## Sus scrofa PFDN5 (Uncharacterized protein)

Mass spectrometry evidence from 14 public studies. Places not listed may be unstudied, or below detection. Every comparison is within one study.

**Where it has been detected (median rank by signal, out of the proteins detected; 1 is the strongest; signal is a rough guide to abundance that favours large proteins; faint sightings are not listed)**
- pancreatic ductal organoids: #1100 of 8300 (1 study)
- pancreas: #1400 of 6900 (1 study)
- longissimus dorsi muscle: #1200 of 5100 (1 study)
- heart: #770 of 1400 (1 study)
- distal colon: #1300 of 3200 (1 study)
- sperm: #1100 of 1800 (1 study)
- peripheral blood mononuclear cells: #1400 of 2800 (1 study)
- airway leukocytes: #1400 of 2400 (1 study)
- lung: #1400 of 2400 (1 study)
- liver: #2200 of 5600 (1 study)
- granulosa cells: #1900 of 4300 (1 study)
- lung lower lobe: #1700 of 3200 (1 study)
- lung: #2200 of 4600 (1 study)
- lung upper lobe: #1800 of 2900 (1 study)
- cerebral cortex: #2500 of 4600 (1 study)
- caudate nucleus: #2700 of 5100 (1 study)
- endometrium: #2900 of 5100 (1 study)